Title: Dmel\CG7878 – RNA helicase in Drosophila melanogaster [Q7K4L8]

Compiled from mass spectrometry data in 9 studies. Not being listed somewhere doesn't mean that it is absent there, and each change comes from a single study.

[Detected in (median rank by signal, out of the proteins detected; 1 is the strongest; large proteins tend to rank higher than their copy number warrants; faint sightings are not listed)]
  S2R+ cells — no. 1000 of 4200 (1 study)
  prepupa — no. 1400 of 6900 (1 study)
  testis — no. 1300 of 5700 (1 study)
  larva — no. 1500 of 5000 (1 study)
  S2 cells — no. 850 of 1400 (1 study)
  S2 cells (Drosophila melanogaster with Cricket paralysis virus) — no. 920 of 1400 (1 study)

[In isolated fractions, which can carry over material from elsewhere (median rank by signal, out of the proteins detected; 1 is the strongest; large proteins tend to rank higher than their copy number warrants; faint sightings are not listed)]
  S2 cells, lipid droplets — no. 810 of 4100 (1 study)
  Kc167 cells, nucleus — no. 910 of 3600 (1 study)
  L2-4 cells, final pellet — no. 900 of 3300 (1 study)

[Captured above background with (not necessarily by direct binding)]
  GFP-Aub pull-down vs GFP alone — anti-GFP pull-downs from 0-2 h Drosophila melanogaster embryos expressing cytoplasmic GFP — 10-fold (n=4)
  GFP-Aub pull-down in oskar mutant embryos vs GFP alone — anti-GFP pull-downs from 0-2 h Drosophila melanogaster embryos expressing cytoplasmic GFP — 14-fold (n=4)
  poly(I:C) vs poly(C) — nucleic acid affinity pull-downs from lysates of Drosophila melanogaster S2 cells — 3.8-fold (n=4)